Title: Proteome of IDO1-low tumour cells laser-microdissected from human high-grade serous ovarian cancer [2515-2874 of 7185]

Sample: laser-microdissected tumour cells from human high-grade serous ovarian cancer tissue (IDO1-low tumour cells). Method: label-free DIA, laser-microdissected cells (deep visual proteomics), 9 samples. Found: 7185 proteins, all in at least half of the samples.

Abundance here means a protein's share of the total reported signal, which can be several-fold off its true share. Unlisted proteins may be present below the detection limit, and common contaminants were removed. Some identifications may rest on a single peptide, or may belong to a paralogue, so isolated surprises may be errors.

tRNA-splicing endonuclease subunit Sen34 (TSEN34): 62 ppm; CD9 antigen (CD9): 62 ppm; Citramalyl-CoA lyase, mitochondrial (CLYBL): 62 ppm, found in 8 of 9; Hydroxyacylglutathione hydrolase, mitochondrial (HAGH): 62 ppm; Collagen alpha-2(VI) chain (COL6A2): 62 ppm; Mediator of RNA polymerase II transcription subunit 23 (MED23): 61 ppm; 6-phosphofructo-2-kinase/fructose-2,6-bisphosphatase 2 (PFKFB2): 61 ppm; Ethanolamine-phosphate cytidylyltransferase (PCYT2): 61 ppm; ADP-ribosylation factor-like protein 6-interacting protein 6 (ARL6IP6): 61 ppm; WD repeat-containing protein 46 (WDR46): 61 ppm; Serine/threonine-protein kinase MRCK beta (CDC42BPB): 61 ppm; Serine/threonine-protein phosphatase 4 regulatory subunit 1 (PPP4R1): 61 ppm; Nurim (NRM): 61 ppm; Tyrosine-protein phosphatase non-receptor type 23 (PTPN23): 61 ppm; m7GpppX diphosphatase (DCPS): 61 ppm.
Protein transport protein Sec16A (SEC16A): 61 ppm; REST corepressor 1 (RCOR1): 61 ppm; Integrin alpha-6 (ITGA6): 61 ppm; N-acetylglucosamine-6-sulfatase (GNS): 61 ppm; DnaJ homolog subfamily C member 3 (DNAJC3): 61 ppm; Adenylosuccinate lyase (ADSL): 61 ppm; Peptidyl-prolyl cis-trans isomerase FKBP8 (FKBP8): 61 ppm; Nuclear factor NF-kappa-B p100 subunit (NFKB2): 61 ppm; Alpha-centractin (ACTR1A): 61 ppm; Fanconi-associated nuclease 1 (FAN1): 61 ppm; Thyroid transcription factor 1-associated protein 26 (CCDC59): 61 ppm; Immunoglobulin-binding protein 1 (IGBP1): 61 ppm; Peptidyl-prolyl cis-trans isomerase FKBP5 (FKBP5): 61 ppm; Protein AMBP (AMBP): 61 ppm; NADH dehydrogenase [ubiquinone] 1 alpha subcomplex assembly factor 2 (NDUFAF2): 61 ppm.
Secretory carrier-associated membrane protein 4 (SCAMP4): 61 ppm; DNA-directed RNA polymerases I, II, and III subunit RPABC5 (POLR2L): 61 ppm; FAST kinase domain-containing protein 4 (TBRG4): 61 ppm; Tropomyosin beta chain (TPM2): 61 ppm; Differentially expressed in FDCP 6 homolog (DEF6): 61 ppm; THO complex subunit 6 (THOC6): 61 ppm; Deoxyribose-phosphate aldolase (DERA): 60 ppm; Proteasome subunit beta type-10 (PSMB10): 60 ppm; LanC-like protein 2 (LANCL2): 60 ppm; Pyruvate kinase PKLR (PKLR): 60 ppm; Dynactin subunit 2 (DCTN2): 60 ppm; Mitochondrial import receptor subunit TOM6 homolog (TOMM6): 60 ppm; Protein LZIC (LZIC): 60 ppm; L-2-hydroxyglutarate dehydrogenase, mitochondrial (L2HGDH): 60 ppm; Protein BUD31 homolog (BUD31): 60 ppm.
U4/U6.U5 small nuclear ribonucleoprotein 27 kDa protein (SNRNP27): 60 ppm; Interferon regulatory factor 3 (IRF3): 60 ppm, found in 8 of 9; Transmembrane protein 11, mitochondrial (TMEM11): 60 ppm; Beta-2-syntrophin (SNTB2): 60 ppm; COP9 signalosome complex subunit 6 (COPS6): 60 ppm; ER membrane protein complex subunit 2 (EMC2): 60 ppm; Guanine nucleotide exchange factor MSS4 (RABIF): 60 ppm, found in 7 of 9; CDKN2A-interacting protein (CDKN2AIP): 60 ppm; ADP-ribosylation factor-like protein 6-interacting protein 1 (ARL6IP1): 60 ppm; Epithelial discoidin domain-containing receptor 1 (DDR1): 60 ppm; NADH dehydrogenase [ubiquinone] 1 beta subcomplex subunit 5, mitochondrial (NDUFB5): 60 ppm; Delta(14)-sterol reductase TM7SF2 (TM7SF2): 60 ppm; CDKN2AIP N-terminal-like protein (CDKN2AIPNL): 60 ppm; Ubiquitin conjugation factor E4 B (UBE4B): 60 ppm; Alanyl-tRNA editing protein Aarsd1 (AARSD1): 60 ppm.
Deoxyribonuclease TATDN1 (TATDN1): 60 ppm; DIS3-like exonuclease 2 (DIS3L2): 60 ppm; Vacuolar protein-sorting-associated protein 25 (VPS25): 60 ppm; Nuclear receptor subfamily 2 group F member 6 (NR2F6): 60 ppm; Elongation factor Ts, mitochondrial (TSFM): 60 ppm; Integrator complex subunit 5 (INTS5): 59 ppm; Probable serine carboxypeptidase CPVL (CPVL): 59 ppm; Protein ELYS (AHCTF1): 59 ppm; Bcl-2-like protein 1 (BCL2L1): 59 ppm; Regulator of nonsense transcripts 2 (UPF2): 59 ppm; DNA-directed RNA polymerases I, II, and III subunit RPABC3 (POLR2H): 59 ppm; [Pyruvate dehydrogenase (acetyl-transferring)] kinase isozyme 1, mitochondrial (PDK1): 59 ppm; Protein deacetylase HDAC6 (HDAC6): 59 ppm; N-alpha-acetyltransferase 25, NatB auxiliary subunit (NAA25): 59 ppm; CGG triplet repeat-binding protein 1 (CGGBP1): 59 ppm.
Coiled-coil domain-containing protein 50 (CCDC50): 59 ppm; Rab-like protein 6 (RABL6): 59 ppm; Transcription initiation factor IIB (GTF2B): 59 ppm; E3 ubiquitin-protein ligase Hakai (CBLL1): 59 ppm; Ribosomal oxygenase 2 (RIOX2): 59 ppm; Unconventional myosin-VI (MYO6): 59 ppm; ORM1-like protein 3 (ORMDL3/ORMDL1): 59 ppm; PH-interacting protein (PHIP): 59 ppm; Methylthioribulose-1-phosphate dehydratase (APIP): 59 ppm; Ribosome biogenesis protein NSA2 homolog (NSA2): 59 ppm; Palladin (PALLD): 59 ppm; Probable ATP-dependent RNA helicase DDX49 (DDX49): 59 ppm; Acyl-coenzyme A diphosphatase NUDT19 (NUDT19): 59 ppm; Poly(A) polymerase alpha (PAPOLA): 59 ppm; Synergin gamma (SYNRG): 59 ppm.
AT-rich interactive domain-containing protein 1B (ARID1B): 59 ppm; Mitochondrial fission factor (MFF): 59 ppm; Protein kinase C and casein kinase substrate in neurons protein 2 (PACSIN2): 59 ppm; Gamma-interferon-inducible lysosomal thiol reductase (IFI30): 59 ppm; Nucleoporin NUP188 (NUP188): 59 ppm; 5'-deoxynucleotidase HDDC2 (HDDC2): 59 ppm; Inverted formin-2 (INF2): 59 ppm; Man(5)GlcNAc(2)-PP-dolichol translocation protein RFT1 (RFT1): 59 ppm; Phosphatidate cytidylyltransferase 2 (CDS2): 59 ppm; Integral membrane protein 2C (ITM2C): 59 ppm, found in 8 of 9; Phosphoenolpyruvate carboxykinase [GTP], mitochondrial (PCK2): 58 ppm; Protein NDRG2 (NDRG2): 58 ppm; NADP-dependent malic enzyme (ME1): 58 ppm; Peptidyl-prolyl cis-trans isomerase-like 4 (PPIL4): 58 ppm; Leucine-rich repeat-containing protein 40 (LRRC40): 58 ppm.
Unhealthy ribosome biogenesis protein 2 homolog (URB2): 58 ppm; Protein FAM83H (FAM83H): 58 ppm; LYR motif-containing protein 4 (LYRM4): 58 ppm; Toll-interacting protein (TOLLIP): 58 ppm; AT-rich interactive domain-containing protein 2 (ARID2): 58 ppm; Echinoderm microtubule-associated protein-like 2 (EML2): 58 ppm; Chromodomain-helicase-DNA-binding protein 3 (CHD3): 58 ppm; Large ribosomal subunit protein uL15m (MRPL15): 58 ppm; HCLS1-associated protein X-1 (HAX1): 58 ppm; Alanine aminotransferase 2 (GPT2): 58 ppm; Endoplasmic reticulum junction formation protein lunapark (LNPK): 58 ppm; FGGY carbohydrate kinase domain-containing protein (FGGY): 58 ppm, found in 8 of 9; Armadillo repeat-containing X-linked protein 3 (ARMCX3): 58 ppm; NF-kappa-B-repressing factor (NKRF): 58 ppm; Thyroid receptor-interacting protein 6 (TRIP6): 58 ppm.
Ras-related protein Rab-6B (RAB6B): 58 ppm; Large ribosomal subunit protein uL13m (MRPL13): 58 ppm; Large ribosomal subunit protein bL21m (MRPL21): 58 ppm; WAS protein family homolog 6 (WASH6P): 58 ppm; Threonine synthase-like 1 (THNSL1): 58 ppm; Galactosylgalactosylxylosylprotein 3-beta-glucuronosyltransferase 3 (B3GAT3): 58 ppm; GTP-binding protein Rheb (RHEB): 58 ppm; eEF1A lysine and N-terminal methyltransferase (METTL13): 58 ppm; Putative RNA-binding protein Luc7-like 1 (LUC7L): 58 ppm; Ladinin-1 (LAD1): 58 ppm; Small ribosomal subunit protein mS29 (DAP3): 58 ppm; Neuroplastin (NPTN): 58 ppm; (3R)-3-hydroxyacyl-CoA dehydrogenase (HSD17B8): 58 ppm; LIM domain only protein 7 (LMO7): 58 ppm; Prefoldin subunit 4 (PFDN4): 58 ppm.
Sideroflexin-3 (SFXN3): 58 ppm; Tyrosine-protein kinase CSK (CSK): 58 ppm; TGF-beta-activated kinase 1 and MAP3K7-binding protein 1 (TAB1): 58 ppm; ATP-binding cassette sub-family F member 3 (ABCF3): 57 ppm; Septin-10 (SEPTIN10): 57 ppm; Ribosomal oxygenase 1 (RIOX1): 57 ppm; Cyclin-dependent kinase 12 (CDK12): 57 ppm; Receptor-type tyrosine-protein phosphatase F (PTPRF): 57 ppm; Large ribosomal subunit protein mL54 (MRPL54): 57 ppm; Pseudouridylate synthase 1 homolog (PUS1): 57 ppm; ADP/ATP translocase 3 (SLC25A6): 57 ppm; ATP-dependent DNA/RNA helicase DHX36 (DHX36): 57 ppm; NHS-like protein 3 (NHSL3): 57 ppm; Argininosuccinate lyase (ASL): 57 ppm; NADH dehydrogenase [ubiquinone] 1 beta subcomplex subunit 3 (NDUFB3): 57 ppm.
Ubiquitin carboxyl-terminal hydrolase 10 (USP10): 57 ppm; Gem-associated protein 2 (GEMIN2): 57 ppm; Pancreatic adenocarcinoma up-regulated factor (ZG16B): 57 ppm; Disintegrin and metalloproteinase domain-containing protein 10 (ADAM10): 57 ppm; Protein mono-ADP-ribosyltransferase PARP14 (PARP14): 57 ppm; Fragile X messenger ribonucleoprotein 1 (FMR1): 57 ppm; Sorting nexin-1 (SNX1): 57 ppm; BRI3-binding protein (BRI3BP): 57 ppm, found in 8 of 9; Exocyst complex component 3 (EXOC3): 57 ppm; CTP synthase 1 (CTPS1): 57 ppm; Sorting nexin-6 (SNX6): 57 ppm; Anthrax toxin receptor 2 (ANTXR2): 57 ppm, found in 6 of 9; Mediator of DNA damage checkpoint protein 1 (MDC1): 57 ppm; Beta-galactosidase (GLB1): 57 ppm; Ras-related protein Rab-34 (RAB34): 57 ppm.
IST1 homolog (IST1): 57 ppm; Protein DDI1 homolog 2 (DDI2): 57 ppm; Alpha-1B-glycoprotein (A1BG): 57 ppm; Delta(24)-sterol reductase (DHCR24): 57 ppm; V-type proton ATPase subunit d 1 (ATP6V0D1): 57 ppm; Intraflagellar transport protein 27 homolog (IFT27): 57 ppm; Procollagen-lysine,2-oxoglutarate 5-dioxygenase 1 (PLOD1): 57 ppm; Cell adhesion molecule 1 (CADM1): 57 ppm; Protein max (MAX): 57 ppm; GPI-anchor transamidase (PIGK): 57 ppm; IQ motif and SEC7 domain-containing protein 2 (IQSEC2): 57 ppm; Transcription factor AP-2-alpha (TFAP2A/TFAP2B): 57 ppm, found in 7 of 9; Inactive C-alpha-formylglycine-generating enzyme 2 (SUMF2): 57 ppm; Protein ZNRD2 (ZNRD2): 56 ppm; DCC-interacting protein 13-beta (APPL2): 56 ppm.
Coiled-coil domain-containing protein 22 (CCDC22): 56 ppm; DNA-directed RNA polymerase III subunit RPC3 (POLR3C): 56 ppm; ESF1 homolog (ESF1): 56 ppm; SURP and G-patch domain-containing protein 1 (SUGP1): 56 ppm; Nucleolar complex protein 3 homolog (NOC3L): 56 ppm; Tenascin (TNC): 56 ppm; Vesicle transport protein GOT1B (GOLT1B): 56 ppm; Sorting nexin-5 (SNX5): 56 ppm; ATP-binding cassette sub-family D member 1 (ABCD1): 56 ppm; ATP-dependent RNA helicase DHX30 (DHX30): 56 ppm; Lysosomal protective protein (CTSA): 56 ppm; Methylglutaconyl-CoA hydratase, mitochondrial (AUH): 56 ppm; SR-related and CTD-associated factor 4 (SCAF4): 56 ppm; Geranylgeranyl pyrophosphate synthase (GGPS1): 56 ppm; N-acetylgalactosaminyltransferase 7 (GALNT7): 56 ppm.
Ubiquitin carboxyl-terminal hydrolase isozyme L3 (UCHL3): 56 ppm; Mitofusin-1 (MFN1): 56 ppm; Branched-chain-amino-acid aminotransferase, mitochondrial (BCAT2): 56 ppm; Bifunctional methylenetetrahydrofolate dehydrogenase/cyclohydrolase, mitochondrial (MTHFD2): 56 ppm; Histone H2A type 1-B/E (H2AC4/H2AC25/H2AC6): 56 ppm; Four and a half LIM domains protein 1 (FHL1): 56 ppm; Putative heat shock protein HSP 90-beta 4 (HSP90AB4P): 56 ppm, found in 8 of 9; Immunoglobulin kappa variable 3D-11 (IGKV3D-11/IGKV3-11): 56 ppm; Mitochondrial disaggregase (CLPB): 56 ppm; Golgi to ER traffic protein 4 homolog (GET4): 56 ppm; Plakophilin-4 (PKP4): 56 ppm; Cytochrome c oxidase assembly factor 6 homolog (COA6): 56 ppm; Tyrosine-protein phosphatase non-receptor type 2 (PTPN2): 56 ppm; N-alpha-acetyltransferase 50 (NAA50): 56 ppm; Delta(14)-sterol reductase LBR (LBR): 56 ppm.
Trimethyllysine dioxygenase, mitochondrial (TMLHE): 56 ppm; PDZ and LIM domain protein 5 (PDLIM5): 56 ppm; Selenocysteine-specific elongation factor (EEFSEC): 56 ppm; Phosphatidylinositol 5-phosphate 4-kinase type-2 gamma (PIP4K2C): 56 ppm; ATP synthase mitochondrial F1 complex assembly factor 1 (ATPAF1): 56 ppm; Proteasome assembly chaperone 1 (PSMG1): 56 ppm; Transcription factor ETV6 (ETV6): 56 ppm; Endophilin-B2 (SH3GLB2): 56 ppm; DnaJ homolog subfamily C member 17 (DNAJC17): 56 ppm; Serine/threonine-protein kinase WNK1 (WNK1): 56 ppm; Abscission/NoCut checkpoint regulator (ZFYVE19): 56 ppm; Large ribosomal subunit protein uL24m (MRPL24): 55 ppm; Methylmalonyl-CoA mutase, mitochondrial (MMUT): 55 ppm; Nucleoporin SEH1 (SEH1L): 55 ppm; Tenascin-X (TNXB): 55 ppm, found in 8 of 9.
Lipase maturation factor 2 (LMF2): 55 ppm; Pre-mRNA-splicing factor ATP-dependent RNA helicase DHX16 (DHX16): 55 ppm; Isobutyryl-CoA dehydrogenase, mitochondrial (ACAD8): 55 ppm; GTPase-activating protein and VPS9 domain-containing protein 1 (GAPVD1): 55 ppm; Obscurin-like protein 1 (OBSL1): 55 ppm; Gem-associated protein 5 (GEMIN5): 55 ppm; THO complex subunit 5 (THOC5): 55 ppm; CCR4-NOT transcription complex subunit 10 (CNOT10): 55 ppm; Vacuolar protein sorting-associated protein 26B (VPS26B): 55 ppm; General transcription factor 3C polypeptide 3 (GTF3C3): 55 ppm; AP-2 complex subunit alpha-2 (AP2A2): 55 ppm; Translation initiation factor IF-2, mitochondrial (MTIF2): 55 ppm; Serine/threonine-protein kinase MARK2 (MARK2): 55 ppm; Prostaglandin reductase 2 (PTGR2): 55 ppm; Liprin-beta-1 (PPFIBP1): 55 ppm.
LIM and senescent cell antigen-like-containing domain protein 1 (LIMS1): 55 ppm; Partitioning defective 3 homolog (PARD3): 55 ppm; Small glutamine-rich tetratricopeptide repeat-containing protein alpha (SGTA): 55 ppm; Rho-associated protein kinase 2 (ROCK2): 55 ppm; Sentrin-specific protease 3 (SENP3): 55 ppm; Zinc finger protein 579 (ZNF579): 55 ppm; 5'-nucleotidase domain-containing protein 2 (NT5DC2): 55 ppm; ATP-dependent RNA helicase DHX8 (DHX8): 55 ppm; Nucleolar and spindle-associated protein 1 (NUSAP1): 55 ppm, found in 7 of 9; Iron-sulfur cluster co-chaperone protein HscB (HSCB): 55 ppm; Probable phospholipid-transporting ATPase IIA (ATP9A): 55 ppm; Methylcrotonoyl-CoA carboxylase subunit alpha, mitochondrial (MCCC1): 55 ppm; Tripartite motif-containing protein 29 (TRIM29): 55 ppm; Kinesin light chain 4 (KLC4): 55 ppm; Cytochrome c oxidase subunit 7C, mitochondrial (COX7C): 54 ppm.
Sin3 histone deacetylase corepressor complex component SDS3 (SUDS3): 54 ppm; Structural maintenance of chromosomes flexible hinge domain-containing protein 1 (SMCHD1): 54 ppm; Transportin-3 (TNPO3): 54 ppm; Xaa-Pro aminopeptidase 1 (XPNPEP1): 54 ppm; Protein phosphatase 1A (PPM1A): 54 ppm; Nuclear respiratory factor 1 (NRF1): 54 ppm; FAS-associated factor 2 (FAF2): 54 ppm; Glutathione S-transferase A1 (GSTA1): 54 ppm, found in 8 of 9; Kynurenine--oxoglutarate transaminase 3 (KYAT3): 54 ppm; Amine oxidase [flavin-containing] A (MAOA): 54 ppm, found in 8 of 9; Porimin (TMEM123): 54 ppm; Mitochondrial import inner membrane translocase subunit Tim21 (TIMM21): 54 ppm; Splicing regulator ARVCF (ARVCF): 54 ppm; NADH dehydrogenase [ubiquinone] 1 beta subcomplex subunit 11, mitochondrial (NDUFB11): 54 ppm; Glutathione S-transferase theta-1 (GSTT1): 54 ppm.
Citron Rho-interacting kinase (CIT): 54 ppm, found in 8 of 9; Armadillo repeat-containing protein 1 (ARMC1): 54 ppm; Vitamin K-dependent gamma-carboxylase (GGCX): 54 ppm; Probable glutathione peroxidase 8 (GPX8): 54 ppm; Protein YIPF4 (YIPF4): 54 ppm; Ubiquitin-conjugating enzyme E2 Q1 (UBE2Q1): 54 ppm; Tubulin beta-3 chain (TUBB3): 54 ppm; A-kinase anchor protein 12 (AKAP12): 54 ppm; Protein AATF (AATF): 54 ppm; Protein polybromo-1 (PBRM1): 54 ppm; Activator of basal transcription 1 (ABT1): 54 ppm; VIP36-like protein (LMAN2L): 54 ppm; Phosphatidylinositol-binding clathrin assembly protein (PICALM): 54 ppm; Transcription initiation factor IIA subunit 2 (GTF2A2): 54 ppm; 2',5'-phosphodiesterase 12 (PDE12): 54 ppm.
Signal transducer and activator of transcription 2 (STAT2): 54 ppm; Nardilysin (NRDC): 54 ppm; Four and a half LIM domains protein 2 (FHL2): 54 ppm; DNA-directed RNA polymerase I subunit RPA1 (POLR1A): 54 ppm; Abl interactor 2 (ABI2): 54 ppm; Sphingosine-1-phosphate lyase 1 (SGPL1): 54 ppm; Dual specificity mitogen-activated protein kinase kinase 3 (MAP2K3): 54 ppm; FAS-associated factor 1 (FAF1): 54 ppm; Ribosomal protein eS27-like (RPS27L): 54 ppm; Charged multivesicular body protein 5 (CHMP5): 54 ppm, found in 6 of 9; Putative peptidyl-tRNA hydrolase PTRHD1 (PTRHD1): 54 ppm; SH2 domain-containing protein 3A (SH2D3A): 54 ppm, found in 6 of 9; Large ribosomal subunit protein mL43 (MRPL43): 53 ppm; Sorting nexin-27 (SNX27): 53 ppm; Chaperone Ric-8A (RIC8A): 53 ppm.
Dedicator of cytokinesis protein 8 (DOCK8): 53 ppm; Nucleosome-remodeling factor subunit BPTF (BPTF): 53 ppm; DNA polymerase beta (POLB): 53 ppm; Bcl-2 homologous antagonist/killer (BAK1): 53 ppm; FAD synthase (FLAD1): 53 ppm; EKC/KEOPS complex subunit TP53RK (TP53RK): 53 ppm; Cadherin-3 (CDH3): 53 ppm; NADH dehydrogenase [ubiquinone] 1 beta subcomplex subunit 1 (NDUFB1): 53 ppm; ATP-binding cassette sub-family B member 6 (ABCB6): 53 ppm, found in 8 of 9; TATA-binding protein-associated factor 2N (TAF15): 53 ppm; Tyrosine--tRNA ligase, mitochondrial (YARS2): 53 ppm; Nucleoporin Nup37 (NUP37): 53 ppm; Mapk-regulated corepressor-interacting protein 1 (MCRIP1): 53 ppm; DCC-interacting protein 13-alpha (APPL1): 53 ppm; E3 ubiquitin-protein ligase BRE1B (RNF40): 53 ppm.
Geranylgeranyl transferase type-2 subunit alpha (RABGGTA): 53 ppm; Methylated-DNA--protein-cysteine methyltransferase (MGMT): 53 ppm; Transcription elongation factor SPT4 (SUPT4H1): 53 ppm; Nuclear factor 1 B-type (NFIB): 53 ppm; Arachidonate 5-lipoxygenase-activating protein (ALOX5AP): 53 ppm, found in 8 of 9; Protein kinase C delta type (PRKCD): 53 ppm; Transcription initiation factor TFIID subunit 7 (TAF7): 53 ppm; NHL repeat-containing protein 2 (NHLRC2): 53 ppm; Alanine--tRNA ligase, mitochondrial (AARS2): 53 ppm; Nucleolar GTP-binding protein 2 (GNL2): 53 ppm; WD repeat and FYVE domain-containing protein 1 (WDFY1): 53 ppm; SLC35A4 upstream open reading frame protein (SLC35A4): 53 ppm; Atlastin-2 (ATL2): 53 ppm; Nondiscriminating glutamyl-tRNA synthetase EARS2, mitochondrial (EARS2): 53 ppm; Rabankyrin-5 (ANKFY1): 53 ppm.
ER membrane protein complex subunit 4 (EMC4): 53 ppm; ER membrane protein complex subunit 8 (EMC8): 53 ppm; Transducin-like enhancer protein 3 (TLE3): 52 ppm; Protein mono-ADP-ribosyltransferase PARP9 (PARP9): 52 ppm; Phenylalanine--tRNA ligase, mitochondrial (FARS2): 52 ppm; Craniofacial development protein 1 (CFDP1): 52 ppm; KIF-binding protein (KIFBP): 52 ppm; Golgi pH regulator A (GPR89A/GPR89B): 52 ppm; Spindlin-1 (SPIN1): 52 ppm; Oxygen-dependent coproporphyrinogen-III oxidase, mitochondrial (CPOX): 52 ppm; Lanosterol 14-alpha demethylase (CYP51A1): 52 ppm; Alpha-2-HS-glycoprotein (AHSG): 52 ppm; Roquin-1 (RC3H1): 52 ppm; Single-stranded DNA-binding protein 3 (SSBP3): 52 ppm; Triple functional domain protein (TRIO): 52 ppm.
Cullin-7 (CUL7): 52 ppm; Core-binding factor subunit beta (CBFB): 52 ppm; Myeloid leukemia factor 2 (MLF2): 52 ppm; DNA-directed RNA polymerase I subunit RPA34 (POLR1G): 52 ppm; Calcium/calmodulin-dependent protein kinase type II subunit delta (CAMK2D): 52 ppm; Pogo transposable element with ZNF domain (POGZ): 52 ppm; Paralemmin-1 (PALM): 52 ppm, found in 7 of 9; Chloride channel CLIC-like protein 1 (CLCC1): 52 ppm; Selenocysteine lyase (SCLY): 52 ppm; NFATC2-interacting protein (NFATC2IP): 52 ppm, found in 8 of 9; Alpha-1,3/1,6-mannosyltransferase ALG2 (ALG2): 52 ppm; Alpha-globin transcription factor CP2 (TFCP2): 52 ppm; NFU1 iron-sulfur cluster scaffold homolog, mitochondrial (NFU1): 52 ppm; Phosphatidylinositol 3,4,5-trisphosphate 5-phosphatase 2 (INPPL1): 52 ppm; Selenide, water dikinase 2 (SEPHS2): 52 ppm, found in 8 of 9.